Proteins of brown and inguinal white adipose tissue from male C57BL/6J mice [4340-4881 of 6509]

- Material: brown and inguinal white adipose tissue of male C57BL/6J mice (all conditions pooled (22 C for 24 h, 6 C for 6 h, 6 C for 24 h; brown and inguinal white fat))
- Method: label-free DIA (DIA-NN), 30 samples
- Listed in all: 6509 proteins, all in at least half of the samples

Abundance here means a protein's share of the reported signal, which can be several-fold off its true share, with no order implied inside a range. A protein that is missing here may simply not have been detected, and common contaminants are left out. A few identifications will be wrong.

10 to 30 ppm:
gene,protein id
3110040N11Rik,Q3TDI7
A530016L24Rik,A0A0R4J0P8
Aagab,Q8R2R3
Aars2,Q14CH7
Aasdhppt,Q9CQF6
Abat,P61922
Abca7,Q91V24
Abcd4,O89016
Ablim2,Q8BL65
Abr,Q5SSL4
Acap2,Q6ZQK5
Accs,A2AIG8
Acot4,Q8BWN8
Acot8,P58137
Adnp,Q9Z103
AI182371,A0A2I3BRQ1
Akap8,Q9DBR0
Akap9,Q70FJ1
Akt1,P31750
Aldh18a1,Q9Z110
Aldob,Q91Y97
Alg1,Q921Q3
Alg11,Q3TZM9
Alg14,Q9D081
Ampd1,Q3V1D3
Anapc4,Q91W96
Angel2,Q8K1C0
Angptl2,Q9R045
Ankmy2,Q3TPE9
Apaf1,O88879
Arb2a,Q3TNH5
Arfgap3,Q9D8S3
Arfip2,Q8K221
Arglu1,Q3UL36
Arhgap24,Q8C4V1
Arhgap25,Q8BYW1
Arhgap27,A2AB59
Arhgef18,Q6P9R4
Arid1a,A2BH40
Arih2,Q9Z1K6
Arl11,Q6P3A9
Armh3,Q6PD19
Arpp19,P56212
Atg2a,Q6P4T0
Atg2b,Q80XK6
Atg9a,Q68FE2
Atp1a3,Q6PIC6
Atp7a,Q64430
Atpsckmt,Q9D1Z3
Atrx,Q61687
B3gat3,P58158
B4galt1,P15535
Becn1,O88597
Bfar,Q8R079
Bloc1s4,Q8VED2
Bltp3b,A2RSJ4
Bmp2k,Q91Z96
Bnip3,O55003
Brcc3,P46737
Brd3,Q8K2F0
Brix1,Q9DCA5
Bsdc1,Q80Y55
Btaf1,A0ZVB6
Cadm4,Q8R464
Cand2,Q6ZQ73
Ccdc134,Q8C7V8
Ccdc43,Q9CR29
Ccm2,Q8K2Y9
Cd109,Q8R422
Cd5l,Q9QWK4
Cdc123,Q8CII2
Cdc23,Q8BGZ4
Cdc34,Q8CFI2
Cdk16,Q04735
Cdk9,Q99J95
Cdkn2c,Q60772
Ceacam1,P31809
Cggbp1,Q8BHG9
Chl1,P70232
Chmp1b2,Q9CQD4
Chmp2b,Q8BJF9
Chuk,Q60680
Ciao1,Q99KN2
Clcc1,Q99LI2
Clcn7,O70496
Clec1a,Q8BWY2
Clec2d,Q91V08
Clp1,Q99LI9
Cnst,Q8CBC4
Cog1,Q9Z160
Cog2,Q921L5
Cog3,Q8CI04
Col6a4,A2AX52
Cox18,Q8VC74
Cpne2,P59108
Cpsf1,Q9EPU4
Creld2,Q9CYA0
Crls1,Q80ZM8
Crmp1,P97427
Csnk1e,Q9JMK2
Csrp2,P97314
Cstf1,Q99LC2
Ctdp1,Q7TSG2
Ctdsp1,P58466
Cth,Q8VCN5
Ctnnbl1,Q9CWL8
Ctps1,P70698
Cttnbp2nl,Q99LJ0
Cwc15,Q9JHS9
Cwc27,Q3TKY6
Cyth1,Q9QX11
D2hgdh,Q8CIM3
Daglb,Q91WC9
Dbh,Q64237
Dcaf11,Q91VU6
Dcstamp,Q7TNJ0
Dctn6,Q9WUB4
Ddhd1,Q80YA3
Ddrgk1,Q80WW9
Ddx27,Q921N6
Ddx47,Q9CWX9
Ddx50,Q99MJ9
Dennd2d,Q91VV4
Dhcr7,O88455
Dhrs9,Q58NB6
Dhx16,G3X8X0
Dlc1,Q9R0Z9
Dlgap4,B1AZP2
Dmap1,Q9JI44
Dmd,P11531
Dmxl1,Q6PNC0
Dnaja4,Q9JMC3
Dnajb2,Q9QYI5
Dnajc10,Q9DC23
Dnajc25,A2ALW5
Dnajc4,Q9D844
Dnajc5,P60904
Dnajc9,Q91WN1
Dnttip2,Q8R2M2
Dock10,Q8BZN6
Dock11,A2AF47
Dock5,B2RY04
Dpf2,Q61103
Dph5,Q9CWQ0
Dusp28,Q8BTR5
Dym,Q8CHY3
Ears2,Q9CXJ1
Eef1akmt2,Q9D853
Eif2ak4,Q9QZ05
Eif4g3,Q80XI3
Elp4,Q9ER73
Eml3,Q8VC03
Eno2,P17183
env,A0A345IT93
Epdr1,Q99M71
Epg5,Q80TA9
Eral1,Q9CZU4
Exoc6,Q8R313
Exog,Q8C163
Exosc4,Q921I9
Exosc6,Q8BTW3
Extl3,Q9WVL6
Fads1,Q920L1
Faim,Q9WUD8
Fam151b,D3YUE4
Fbln2,P37889
Fbxl20,Q9CZV8
Fbxo3,Q9DC63
Fbxo4,Q8CHQ0
Fcn1,O70165
Fcsk,Q7TMC8
Fen1,P39749
Fer,P70451
Fgd5,Q80UZ0
Fgfr1,P16092
Fhip2b,Q80YR2
Fhit,O89106
Fndc3a,Q8BX90
Fntb,Q8K2I1
Focad,A2AKG8
Foxk1,P42128
FRRS1,Q8K385
Fryl,F8VQ05
Fsip2,A2ARZ3
Fuca1,Q99LJ1
Gemin5,Q8BX17
Gimap9,G3X987
Gipc1,Q9Z0G0
Glipr2,Q9CYL5
Gna12,P27600
Gng12,Q9DAS9
Golga3,P55937
Golga5,Q9QYE6
Gp1ba,O35930
Gpc1,Q9QZF2
Gpr107,Q8BUV8
Gprc5b,Q923Z0
Grk6,O70293
Grwd1,Q810D6
Gtf2b,P62915
Gtf3c2,Q8BL74
Gtpbp1,O08582
Gucy1a1,Q9ERL9
H2-Q7,P14429
Hbs1l,Q69ZS7
Heatr3,Q8BQM4
Heatr5b,Q8C547
Helb,Q6NVF4
Hgh1,Q8C3I8
Hif1an,Q8BLR9
Hikeshi,Q9DD02
Hnrnph3,D3YWT1
Homer3,Q99JP6
Hs2st1,Q8R3H7
Hypk,Q9CR41
Idnk,Q8R0J8
Igkv14-111,A0A140T8P9
Igkv4-86,A0A0G2JGE7
Igkv6-15,A0A140T8M5
Ikbkb,O88351
Ikbkg,O88522
Inpp5k,Q8C5L6
Ints8,Q80V86
Ipo13,Q8K0C1
Irgm2,A0A140LIF8
Isy1,Q69ZQ2
Itch,Q8C863
Itgb5,O70309
Ivns1abp,Q920Q8
Jcad,Q5DTX6
Kctd10,Q922M3
Keap1,Q9Z2X8
Kif2a,P28740
Kifap3,P70188
Klhl22,Q99JN2
Ksr1,Q61097
Lbp,Q61805
Leo1,Q5XJE5
Lhpp,Q9D7I5
Lima1,Q9ERG0
Lrrc8c,Q8R502
Lrrfip2,Q91WK0
Lrrk2,Q5S006
Ltn1,Q6A009
Lyrm1,Q9CQB7
Maea,Q4VC33
Mag,P20917
Maged1,Q9QYH6
Map7d1,A2AJI0
Matn2,O08746
Mcf2l,Q64096
Mcl1,P97287
Mcrip1,Q3UGS4
Mdc1,Q5PSV9
Mdn1,A2ANY6
Med20,Q9R0X0
Mef2d,Q63943
Mettl16,Q9CQG2
Mfap1a/Mfap1b,C0HKD8
Mfap2,P55002
Mfsd5,Q921Y4
Mfsd8,Q8BH31
Mgat2,Q921V5
Mib1,Q80SY4
Mknk1,O08605
Mlkl,Q9D2Y4
Mlxipl,Q99MZ3
Mmrn2,A6H6E2
Mnat1,P51949
Mocs3,A2BDX3
Mon1a,Q6PDG8
Morf4l2,Q9R0Q4
Mpo,P11247
Mpp7,Q8BVD5
Mre11,Q61216
Ms4a4d,Q99N05
Msh2,P43247
Mtfmt,Q9D799
Mthfd1l,Q3V3R1
Mthfs,Q9D110
Mtmr9,Q9Z2D0
Mtrfr,Q80VP5
Mybph,P70402
Mycbp2,Q7TPH6
Myo1e,E9Q634
Myo9b,Q9QY06
Naa20,P61600
Napsa,O09043
Ncf4,P97369
Nckap1l,Q8K1X4
Nckipsd,Q9ESJ4
Ncor1,Q60974
Negr1,Q80Z24
Nelfb,Q8C4Y3
Neu1,O35657
Nfic,P70255
Nfix,P70257
Ngly1,Q9JI78
Nnt,Q61941
Nop16,Q9CPT5
Nop2,Q922K7
Nova2,A0A1W2P872
Npc1,O35604
Npr1,P18293
Nr3c1,P06537
Nrbp1,Q99J45
Nrf1,Q9WU00
Nrp2,O35375
Nsun6,Q7TS68
Nubp2,Q9R061
Nudt18,Q3U2V3
Nup35,Q8R4R6
Nup50,Q9JIH2
Nup62,Q63850
Oard1,Q8R5F3
Ocrl,Q6NVF0
Ogfod3,Q9D136
Otud7b,B2RUR8
P2rx7,Q9Z1M0
Pacsin3,Q99JB8
Paf1,Q8K2T8
Pak1ip1,Q9DCE5
Pank4,Q80YV4
Papola,Q61183
Parn,Q8VDG3
Pbld1,Q9DCG6
Pbrm1,Q8BSQ9
Pbxip1,Q3TVI8
Pcif1,P59114
Pcmtd2,Q8BHD8
Pcsk6,E9Q4D0
Pdcd2,P46718
Pdcl,Q9DBX2
Pdf,S4R2K0
Pdgfrb,P05622
Pds5a,Q6A026
Pelo,Q80X73
Pex11b,Q9Z210
Pgs1,Q8BHF7
Phf2,Q9WTU0
Phf23,Q8BSN5
Phykpl,Q8R1K4
Pi4k2a,Q2TBE6
Pigk,Q9CXY9
Pih1d1,Q9CQJ2
Pikfyve,Q9Z1T6
Pin4,Q9CWW6
Pla2g7,Q60963
Pnpla6,Q3TRM4
Polr2g,P62488
Ppcdc,Q8BZB2
Ppfia1,B2RXQ2
Ppm1m,Q8BU27
Ppp1r12b,Q8BG95
Ppp1r14a,Q91VC7
Ppp1r21,Q3TDD9
Ppp1r3b,Q8C767
Ppp2r5e,Q61151
Ppp4r3a,Q6P2K6
Prelid3b,Q9CYY7
Prkg1,P0C605
Pros1,Q08761
Prpf38a,Q4FK66
Psme4,Q5SSW2
Psmg3,Q9CZH3
Ptpra,P18052
Ptprg,Q05909
Pus7,Q91VU7
Pwp1,Q99LL5
Pxk,Q8BX57
Pyhin1,Q8BV49
Q8C3W1,Q8C3W1
Qpctl,Q8BH73
Rab30,Q923S9
Rabep1,O35551
Rabep2,Q91WG2
Rabgap1,A2AWA9
Rad50,P70388
Raf1,Q99N57
Ranbp10,Q6VN19
Rapgef1,A0A5F8MPI9
Rasal2,D3YUS5
Raver1,Q9CW46
Rbbp5,Q8BX09
Rbfa,Q6P3B9
Rbks,Q8R1Q9
Rbm10,Q99KG3
Rbm22,Q8BHS3
Rbm5,Q91YE7
Rcan1,Q9JHG6
Rcbtb2,Q99LJ7
Recql,Q9Z129
Renbp,P82343
Retreg2,Q6NS82
Rfx1,P48377
Rilp,Q5ND29
Rint1,Q8BZ36
Rmc1,Q8VC42
Rmdn2,Q8BSE0
Rnasel,Q05921
Rngtt,O55236
RO60,O08848
Robo4,Q8C310
Rpa3,Q9CQ71
Rpap3,Q9D706
Rprd1b,Q9CSU0
Rps6ka4,Q9Z2B9
Rrp9,Q91WM3
Rsl1d1,Q8BVY0
Rtn4rl2,Q7M6Z0
Sap18,O55128
Sart1,Q9Z315
Sash1,P59808
Sbno1,Q689Z5
Sbspon,Q3UPR9
Sdcbp,O08992
Sdf2l1,Q9ESP1
Sdsl,Q8R238
Senp3,Q9EP97
Septin5,Q9Z2Q6
Serpinb8,O08800
Sf3a2,Q62203
Sf3b6,P59708
Sh2b1,Q91ZM2
Sh3bgrl2,Q8BG73
Sidt2,Q8CIF6
Sil1,Q9EPK6
Sirpa,P97797
Skap2,Q3UND0
Slain2,Q8CI08
Slc1a3,P56564
Slc30a5,Q8R4H9
Slc35b2,Q91ZN5
Slc9a1,Q61165
Smad2,Q62432
Smarca2,Q6DIC0
Smpd4,Q6ZPR5
Smtn,Q921U8
Snrpf,P62307
Snx13,Q6PHS6
Snx21,Q3UR97
Snx7,Q9CY18
Snx8,Q8CFD4
Sos1,Q62245
Sowahc,Q8C0J6
Spast,Q9QYY8
Spin1,Q61142
Spon1,Q8VCC9
Sptlc2,P97363
Sra1,Q80VJ2
Srr,Q9QZX7
Stard10,Q9JMD3
Stat5b,P42232
Stk39,Q9Z1W9
Stk4,Q9JI11
Stx16,Q8BVI5
Sumf1,Q8R0F3
Svs5,P30933
Syk,P48025
Synj1,Q8CHC4
Synrg,Q5SV85
Taf9,Q8VI33
Tars3,Q8BLY2
Tbc1d10b,Q8BHL3
Tbc1d2,B1AVH7
Tbc1d23,Q8K0F1
Tbc1d5,Q80XQ2
Tbk1,Q9WUN2
Tbl3,Q8C4J7
Tbxas1,P36423
Tcirg1,Q9JL12
Tdrd6,P61407
Tdrkh,Q80VL1
Tdrp,Q8C5P7
Tfb2m,Q3TL26
Tgfbr3,O88393
Th,P24529
Thbs3,Q05895
Timm8b,P62077
Tmcc3,Q8R310
Tmem129,Q8K304
Tmem192,Q9CXT7
Tmem201,A2A8U2
Tmem214,Q8BM55
Tmem87b,Q8BKU8
Tmem94,Q7TSH8
Tmppe,D3Z286
Tp53rkb,Q99PW4
Tpcn1,Q9EQJ0
Trappc2,Q9CQP2
Trim12a,Q99PQ1
Trim16,Q99PP9
Trim21,Q62191
Trim3,Q9R1R2
Trim32,Q8CH72
Trim56,Q80VI1
Trip6,Q9Z1Y4
Trir,Q9D735
Tssc4,Q9JHE7
Tstd3,Q9D0B5
Ttc27,Q8CD92
Tusc3,Q8BTV1
Txnrd3,Q99MD6
Tysnd1,Q9DBA6
Tyw1,Q8BJM7
Ubac1,Q8VDI7
Ubap2,Q91VX2
Ubr1,O70481
Ubr3,Q5U430
Ubr5,Q80TP3
Ubtd2,Q6PGH0
Unc93b1,Q8VCW4
Uprt,B1AVZ0
Vamp7,P70280
Vps8,Q0P5W1
Was,P70315
Washc1,Q8VDD8
Washc4,Q3UMB9
Wbp11,Q923D5
Wdfy2,Q8BUB4
Wdr12,Q9JJA4
Wdr36,Q3TA68
Wdr37,Q8CBE3
Wdr41,Q3UDP0
Wdr73,Q9CWR1
Wdr82,Q8BFQ4
Wfs1,P56695
Wipf1,Q8K1I7
Xrn1,P97789
Ythdf1,P59326
Zer1,Q80ZJ6
Zfand1,Q8BFR6
Zfyve26,Q5DU37
Znf148,Q61624
Znf451,Q8C0P7
Znf622,Q91VY9
Znf638,Q61464
Znfx1,Q8R151
Znrf2,Q71FD5
Zpr1,Q62384
Zw10,O54692
Zzef1,Q5SSH7